## Transcriptional repressor rco-1 (rco-1) in Neurospora crassa

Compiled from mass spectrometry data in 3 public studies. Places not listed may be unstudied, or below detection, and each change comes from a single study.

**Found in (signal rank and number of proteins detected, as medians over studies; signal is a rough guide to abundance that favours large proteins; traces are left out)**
  cultured cells	no. 540 of 3200 (2 studies, 530 to 560)
  conidia	no. 590 of 3600 (1 study)
  mycelium	no. 650 of 3600 (1 study)